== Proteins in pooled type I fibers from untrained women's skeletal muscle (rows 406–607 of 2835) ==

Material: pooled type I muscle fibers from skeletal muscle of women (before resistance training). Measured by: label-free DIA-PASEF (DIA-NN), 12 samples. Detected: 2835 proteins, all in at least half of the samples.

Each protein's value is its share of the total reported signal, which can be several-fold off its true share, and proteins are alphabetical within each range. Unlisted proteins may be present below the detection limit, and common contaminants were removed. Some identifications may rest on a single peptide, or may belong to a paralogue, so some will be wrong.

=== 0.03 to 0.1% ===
- AIFM1 – Apoptosis-inducing factor 1, mitochondrial
- AK3 – GTP:AMP phosphotransferase AK3, mitochondrial
- APIP – Methylthioribulose-1-phosphate dehydratase
- CBR1 – Carbonyl reductase [NADPH] 1
- CHCHD3 – MICOS complex subunit MIC19
- EPHX1 – Epoxide hydrolase 1
- FARSB – Phenylalanine--tRNA ligase beta subunit
- FH – Fumarate hydratase, mitochondrial
- GRHPR – Glyoxylate reductase/hydroxypyruvate reductase
- GSTK1 – Glutathione S-transferase kappa 1
- HSPG2 – Basement membrane-specific heparan sulfate proteoglycan core protein
- IDH3A – Isocitrate dehydrogenase [NAD] subunit alpha, mitochondrial
- LTA4H – Leukotriene A-4 hydrolase
- OXSR1 – Serine/threonine-protein kinase OSR1
- PHIP – PH-interacting protein
- PPP2R1A – Serine/threonine-protein phosphatase 2A 65 kDa regulatory subunit A alpha isoform
- PRKACA – cAMP-dependent protein kinase catalytic subunit alpha
- PSMA5 – Proteasome subunit alpha type-5
- RPLP2 – Large ribosomal subunit protein P2
- RYR1 – Ryanodine receptor 1
- STBD1 – Starch-binding domain-containing protein 1
- VCP – Transitional endoplasmic reticulum ATPase

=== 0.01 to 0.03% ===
- ACO1 – Cytoplasmic aconitate hydratase
- ACTN1 – Alpha-actinin-1
- ACTR1A – Alpha-centractin
- ADSL – Adenylosuccinate lyase
- ADSS1 – Adenylosuccinate synthetase isozyme 1
- AFG3L2 – Mitochondrial inner membrane m-AAA protease component AFG3L2
- AHCY – Adenosylhomocysteinase
- ALDH5A1 – Succinate-semialdehyde dehydrogenase, mitochondrial
- ANXA11 – Annexin A11
- ANXA3 – Annexin A3
- AOC3 – Amine oxidase [copper-containing] 3
- APEH – Acylamino-acid-releasing enzyme
- APOB – Apolipoprotein B-100
- ARF1 – ADP-ribosylation factor 1
- ARL6IP5 – PRA1 family protein 3
- ASPA – Aspartoacylase
- ATIC – Bifunctional purine biosynthesis protein ATIC
- ATP1A2 – Sodium/potassium-transporting ATPase subunit alpha-2
- ATRN – Attractin
- AZGP1 – Zinc-alpha-2-glycoprotein
- BANF1 – Barrier-to-autointegration factor
- BCL2L13 – Bcl-2-like protein 13
- BDH1 – D-beta-hydroxybutyrate dehydrogenase, mitochondrial
- C3 – Complement C3
- CA8 – Carbonic anhydrase-related protein
- CACNA2D1 – Voltage-dependent calcium channel subunit alpha-2/delta-1
- CACNB1 – Voltage-dependent L-type calcium channel subunit beta-1
- CACNG1 – Voltage-dependent calcium channel gamma-1 subunit
- CALR – Calreticulin
- CAND2 – Cullin-associated NEDD8-dissociated protein 2
- CAP2 – Adenylyl cyclase-associated protein 2
- CAPN1 – Calpain-1 catalytic subunit
- CAPN3 – Calpain-3
- CARD19 – Caspase recruitment domain-containing protein 19
- CAV1 – Caveolin-1
- CES2 – Cocaine esterase
- CFL1 – Cofilin-1
- CHD2 – Chromodomain-helicase-DNA-binding protein 2
- CIRBP – Cold-inducible RNA-binding protein
- COL15A1 – Collagen alpha-1(XV) chain
- COL6A2 – Collagen alpha-2(VI) chain
- COQ5 – 2-methoxy-6-polyprenyl-1,4-benzoquinol methylase, mitochondrial
- CYLD – Ubiquitin carboxyl-terminal hydrolase CYLD
- DDAH1 – N(G),N(G)-dimethylarginine dimethylaminohydrolase 1
- DDB1 – DNA damage-binding protein 1
- DDX1 – ATP-dependent RNA helicase DDX1
- DDX39B – Spliceosome RNA helicase DDX39B
- DIABLO – Diablo IAP-binding mitochondrial protein
- DMD – Dystrophin
- DNAJA2 – DnaJ homolog subfamily A member 2
- DNM1L – Dynamin-1-like protein
- DPYSL3 – Dihydropyrimidinase-related protein 3
- ECI2 – Enoyl-CoA delta isomerase 2
- EEF1A1 – Elongation factor 1-alpha 1
- EEF1B2 – Elongation factor 1-beta
- EIF2B2 – Translation initiation factor eIF2B subunit beta
- EIF4A2 – Eukaryotic initiation factor 4A-II
- ELOC – Elongin-C
- ENDOD1 – Endonuclease domain-containing 1 protein
- ETFDH – Electron transfer flavoprotein-ubiquinone oxidoreductase, mitochondrial
- FABP5 – Fatty acid-binding protein 5
- FAM162A – Protein FAM162A
- FGA – Fibrinogen alpha chain
- FGB – Fibrinogen beta chain
- FGG – Fibrinogen gamma chain
- FN3K – Fructosamine-3-kinase
- FTH1 – Ferritin heavy chain
- GAMT – Guanidinoacetate N-methyltransferase
- GBE1 – 1,4-alpha-glucan-branching enzyme
- GRB2 – Growth factor receptor-bound protein 2
- GSN – Gelsolin
- H2AC20 – Histone H2A type 2-C
- HK1 – Hexokinase-1
- HNRNPA1 – Heterogeneous nuclear ribonucleoprotein A1
- HNRNPK – Heterogeneous nuclear ribonucleoprotein K
- HPX – Hemopexin
- HSPB3 – Heat shock protein beta-3
- HSPB8 – Heat shock protein beta-8
- IARS2 – Isoleucine--tRNA ligase, mitochondrial
- IGHA1 – Immunoglobulin heavy constant alpha 1
- IMPA1 – Inositol monophosphatase 1
- IMPDH2 – Inosine-5'-monophosphate dehydrogenase 2
- IPO5 – Importin-5
- ITGB1 – Integrin beta-1
- JUP – Junction plakoglobin
- KCNC1 – Voltage-gated potassium channel KCNC1
- KGD4 – Alpha-ketoglutarate dehydrogenase component 4
- LACTB – Serine beta-lactamase-like protein LACTB, mitochondrial
- LAMA2 – Laminin subunit alpha-2
- LAP3 – Cytosol aminopeptidase
- LRRC20 – Leucine-rich repeat-containing protein 20
- LYZ – Lysozyme C
- MAP3K20 – Mitogen-activated protein kinase kinase kinase 20
- MAP4 – Microtubule-associated protein 4
- MAPRE2 – Microtubule-associated protein RP/EB family member 2
- MCM2 – DNA replication licensing factor MCM2
- MECR – Enoyl-[acyl-carrier-protein] reductase, mitochondrial
- MGST3 – Glutathione S-transferase 3, mitochondrial
- MPI – Mannose-6-phosphate isomerase
- MTHFD1 – C-1-tetrahydrofolate synthase, cytoplasmic
- MTPN – Myotrophin
- MYH15 – Myosin-15
- MYL6 – Myosin light polypeptide 6
- MYPN – Myopalladin
- NAP1L4 – Nucleosome assembly protein 1-like 4
- NDUFA2 – NADH dehydrogenase [ubiquinone] 1 alpha subcomplex subunit 2
- NDUFA6 – NADH dehydrogenase [ubiquinone] 1 alpha subcomplex subunit 6
- NDUFB1 – NADH dehydrogenase [ubiquinone] 1 beta subcomplex subunit 1
- NDUFB7 – NADH dehydrogenase [ubiquinone] 1 beta subcomplex subunit 7
- NDUFS6 – NADH dehydrogenase [ubiquinone] iron-sulfur protein 6, mitochondrial
- NDUFV3 – NADH dehydrogenase [ubiquinone] flavoprotein 3, mitochondrial
- NID1 – Nidogen-1
- NLRX1 – NLR family member X1
- NOL3 – Nucleolar protein 3
- NPEPL1 – Probable aminopeptidase NPEPL1
- NQO2 – Ribosyldihydronicotinamide dehydrogenase [quinone]
- NRAP – Nebulin-related-anchoring protein
- NT5C1A – Cytosolic 5'-nucleotidase 1A
- NTMT1 – N-terminal Xaa-Pro-Lys N-methyltransferase 1
- OCIAD1 – OCIA domain-containing protein 1
- ORM2 – Alpha-1-acid glycoprotein 2
- OTUB1 – Ubiquitin thioesterase OTUB1
- PACSIN3 – Protein kinase C and casein kinase substrate in neurons protein 3
- PAFAH1B2 – Platelet-activating factor acetylhydrolase IB subunit alpha2
- PCBD1 – Pterin-4-alpha-carbinolamine dehydratase
- PCBP1 – Poly(rC)-binding protein 1
- PDHX – Pyruvate dehydrogenase protein X component, mitochondrial
- PERM1 – PGC-1 and ERR-induced regulator in muscle protein 1
- PFDN6 – Prefoldin subunit 6
- PFN2 – Profilin-2
- PGK2 – Phosphoglycerate kinase 2
- PGM5 – Phosphoglucomutase-like protein 5
- PITRM1 – Presequence protease, mitochondrial
- PLIN3 – Perilipin-3
- PPA1 – Inorganic pyrophosphatase
- PPA2 – Inorganic pyrophosphatase 2, mitochondrial
- PPFIA4 – Liprin-alpha-4
- PPP1CB – Serine/threonine-protein phosphatase PP1-beta catalytic subunit
- PPP2CB – Serine/threonine-protein phosphatase 2A catalytic subunit beta isoform
- PREP – Prolyl endopeptidase
- PRKAA2 – 5'-AMP-activated protein kinase catalytic subunit alpha-2
- PRKAR2A – cAMP-dependent protein kinase type II-alpha regulatory subunit
- PSAP – Prosaposin
- PSMA3 – Proteasome subunit alpha type-3
- PSMA6 – Proteasome subunit alpha type-6
- PSME1 – Proteasome activator complex subunit 1
- QDPR – Dihydropteridine reductase
- RAB10 – Ras-related protein Rab-10
- RAB11B – Ras-related protein Rab-11B
- RAB7A – Ras-related protein Rab-7a
- RABGAP1 – Rab GTPase-activating protein 1
- RAN – GTP-binding nuclear protein Ran
- RPLP0 – Large ribosomal subunit protein uL10
- RPLP1 – Large ribosomal subunit protein P1
- RPS18 – Small ribosomal subunit protein uS13
- RTN2 – Reticulon-2
- SCO1 – Protein SCO1 homolog, mitochondrial
- SERPINA3 – Alpha-1-antichymotrypsin
- SERPINB6 – Serpin B6
- SGCB – Beta-sarcoglycan
- SLC4A1 – Band 3 anion transport protein
- SPTB – Spectrin beta chain, erythrocytic
- ST13 – Hsc70-interacting protein
- SUCLG2 – Succinate--CoA ligase [GDP-forming] subunit beta, mitochondrial
- SYNPO – Synaptopodin
- TBC1D15 – TBC1 domain family member 15
- TIMM8A – Mitochondrial import inner membrane translocase subunit Tim8 A
- TMEM126A – Transmembrane protein 126A
- TNNI2 – Troponin I, fast skeletal muscle
- TPP1 – Tripeptidyl-peptidase 1
- TUBA1B – Tubulin alpha-1B chain
- TUBA8 – Tubulin alpha-8 chain
- TXLNB – Beta-taxilin
- TXNDC17 – Thioredoxin domain-containing protein 17
- TXNL1 – Thioredoxin-like protein 1
- UBE2L3 – Ubiquitin-conjugating enzyme E2 L3
- UCHL3 – Ubiquitin carboxyl-terminal hydrolase isozyme L3
- VAPA – Vesicle-associated membrane protein-associated protein A
- WARS1 – Tryptophan--tRNA ligase, cytoplasmic
- XIRP2 – Xin actin-binding repeat-containing protein 2